## Trypanosoma brucei Tb927.4.2380 – sarcoplasmic reticulum glycoprotein, putative

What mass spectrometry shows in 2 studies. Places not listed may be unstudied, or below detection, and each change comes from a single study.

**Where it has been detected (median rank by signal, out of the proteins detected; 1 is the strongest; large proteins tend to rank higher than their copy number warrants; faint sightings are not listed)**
  bloodstream form — #1600 of 3900 (1 study)
  cultured cells — #2000 of 3600 (1 study)

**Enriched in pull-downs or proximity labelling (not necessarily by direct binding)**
  streptavidin pull-downs from Trypanosoma brucei bloodstream forms | CARP3-BirA* proximity labelling vs control | quantified only in CARP3-BirA* (n=3)